# Schizosaccharomyces pombe Putative protein disulfide-isomerase C1F5.02 (SPAC1F5.02)

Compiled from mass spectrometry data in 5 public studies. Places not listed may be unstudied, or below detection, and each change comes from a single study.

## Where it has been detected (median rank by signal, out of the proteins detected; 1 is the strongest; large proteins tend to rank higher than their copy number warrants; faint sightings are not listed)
- cultured cells  no. 170 of 1800 (4 studies, 73 to 270)

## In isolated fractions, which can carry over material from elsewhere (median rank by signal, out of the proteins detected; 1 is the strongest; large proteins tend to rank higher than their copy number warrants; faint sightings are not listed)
- cultured cells, culture medium  no. 350 of 2800 (1 study)

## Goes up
- phosphate starvation for 12 h vs phosphate-replete medium — culture medium of Schizosaccharomyces pombe cells grown in defined synthetic medium for 12 h — 3.7× (n=3)